**Rad23b UV excision repair protein RAD23 homolog B in Rattus norvegicus**

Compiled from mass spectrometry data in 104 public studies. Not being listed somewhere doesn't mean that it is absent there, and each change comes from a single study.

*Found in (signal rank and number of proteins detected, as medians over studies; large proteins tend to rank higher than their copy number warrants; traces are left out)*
oligodendrocyte precursor cells: rank 220 of 3400 (1 study)
medial prefrontal cortex: rank 300 of 4500 (1 study)
heart primordium: rank 380 of 7200 (1 study)
prostate: rank 320 of 3900 (1 study)
INS-1 832/13 cells: rank 300 of 3200 (1 study)
primitive heart tube: rank 470 of 7100 (1 study)
nucleus accumbens: rank 450 of 5900 (2 studies, 250 to 650)
ependymal cells: rank 200 of 1100 (1 study)
cortical neurons: rank 360 of 3300 (2 studies, 130 to 580)
PC12 cells: rank 390 of 3600 (3 studies, 250 to 990)
C6 cells: rank 240 of 1300 (1 study)
RCS cells: rank 430 of 3400 (1 study)
INS-1E cells: rank 650 of 6300 (2 studies, 190 to 1100)
spleen: rank 430 of 2600 (1 study)
trigeminal ganglion: rank 590 of 4800 (1 study)
spermatocytes: rank 570 of 4300 (1 study)
submandibular gland: rank 610 of 4700 (1 study)
cardiac fibroblasts: rank 470 of 2800 (1 study)
lateral septum: rank 550 of 3800 (1 study)
NR8383 cells: rank 550 of 3700 (2 studies, 450 to 640)
lung: rank 650 of 5100 (3 studies, 620 to 2600)
Sertoli cells: rank 610 of 4400 (1 study)
spermatids: rank 600 of 4200 (1 study)
glomerulus: rank 760 of 6200 (1 study)
skin: rank 270 of 780 (1 study)
astrocytes: rank 480 of 2200 (2 studies, 450 to 500)
kidney tubules: rank 820 of 5900 (1 study)
liver microtissues: rank 320 of 880 (1 study)
right atrium: rank 860 of 5700 (1 study)
hippocampus: rank 770 of 4400 (9 studies, middle half 560 to 830)
spinal cord: rank 880 of 5500 (4 studies, 280 to 1000)
neurointermediate lobe of pituitary: rank 1000 of 7400 (2 studies, 760 to 1300)
bone marrow mesenchymal stromal cells: rank 1000 of 7300 (1 study)
testis: rank 670 of 3000 (4 studies, 490 to 680)
frontal cortex: rank 940 of 5800 (2 studies, 920 to 960)
skeletal muscle: rank 640 of 2600 (2 studies, 630 to 650)
cardiomyocytes: rank 750 of 3500 (4 studies, 440 to 1000)
spinal dorsal horn: rank 540 of 1700 (1 study)
ovary: rank 640 of 2400 (1 study)
left atrium: rank 990 of 5600 (1 study)
medial amygdala: rank 890 of 4500 (1 study)
muscle: rank 510 of 1400 (1 study)
neocortex: rank 780 of 3300 (1 study)
liver: rank 770 of 3000 (14 studies, middle half 590 to 1000)
cultured neuronal cells: rank 1100 of 6300 (1 study)
kidney: rank 900 of 4000 (6 studies, 700 to 940)
left ventricle: rank 1100 of 5400 (1 study)
brain: rank 830 of 3200 (9 studies, middle half 650 to 860)
cerebellar white matter: rank 1000 of 4900 (1 study)
visual cortex: rank 650 of 1900 (1 study)
heart: rank 960 of 4100 (10 studies, middle half 780 to 1300)
INS-1 cells: rank 1100 of 5000 (1 study)
cerebellum molecular layer: rank 1100 of 5100 (1 study)
bronchoalveolar lavage fluid: rank 540 of 1100 (1 study)
right ventricle: rank 1200 of 5300 (1 study)
NR8383 macrophages: rank 630 of 1300 (1 study)
colon: rank 750 of 1800 (1 study)
primary hepatocytes: rank 860 of 2200 (1 study)
heart ventricle: rank 910 of 2100 (1 study)
atrial cardiomyocytes: rank 1300 of 4400 (1 study)
thymus: rank 1300 of 3800 (1 study)
cardiomyocyte-neuron co-culture: rank 1100 of 2500 (1 study)
heart left ventricle: rank 1300 of 3400 (3 studies, 1300 to 1900)
R28 cells: rank 1600 of 4200 (1 study)
urine: rank 1100 of 1900 (1 study)
cerebral cortex: rank 1700 of 3900 (1 study)

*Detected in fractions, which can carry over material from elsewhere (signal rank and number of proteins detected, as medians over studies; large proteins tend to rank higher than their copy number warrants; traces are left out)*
INS-1E cells, cytoplasm: rank 370 of 6800 (1 study)
cultured neuronal cells, culture medium: rank 430 of 2900 (1 study)
prefrontal cortex, cytosol: rank 300 of 1200 (2 studies)
PC12 cells, culture medium: rank 360 of 1600 (2 studies, 280 to 430)
cultured neurons, membranes: rank 510 of 2300 (1 study)
hippocampus, synaptoneurosomes: rank 820 of 3800 (1 study)
frontal cortex, synaptosomes: rank 1300 of 6700 (1 study)
liver, microsomes: rank 1200 of 5400 (1 study)

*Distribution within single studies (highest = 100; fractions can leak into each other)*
fractions of INS-1E cells: cytoplasm 100, whole 23, membranes 3, nucleus 3

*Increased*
pork protein diet vs casein diet — liver of male Sprague-Dawley rats — 1.4x (n=10)

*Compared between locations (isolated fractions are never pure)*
cytoplasm vs total lysate — Rattus norvegicus INS-1E cells — 2.9x higher (n=3)
membrane fraction vs total lysate — Rattus norvegicus INS-1E cells — 8.4x lower (n=3)
nucleus vs total lysate — Rattus norvegicus INS-1E cells — 6.4x lower (n=3)
kidney vs liver — Rattus norvegicus — 1.7x lower (n=3)

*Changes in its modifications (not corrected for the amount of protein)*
T159 phosphorylation (Q4KMA2): hyperosmotic stress vs untreated — differentiated rat L6 myotubes — 2.4x higher (n=3)